== CAL1, Defensin-like protein CAL1, Oryza sativa ==

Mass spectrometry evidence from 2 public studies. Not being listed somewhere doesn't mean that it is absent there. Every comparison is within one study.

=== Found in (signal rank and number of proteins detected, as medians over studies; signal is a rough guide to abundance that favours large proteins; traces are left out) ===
shoot; no. 2200 of 4300 (1 study)
shoot (Oryza sativa with Rhizoctonia solani); no. 2500 of 4300 (1 study)

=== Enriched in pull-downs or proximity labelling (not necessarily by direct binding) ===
pull-down from GPX1-overexpressing line vs wild type — pull-downs from native extracts of 2-week-old rice seedlings — 3.9-fold (n=3)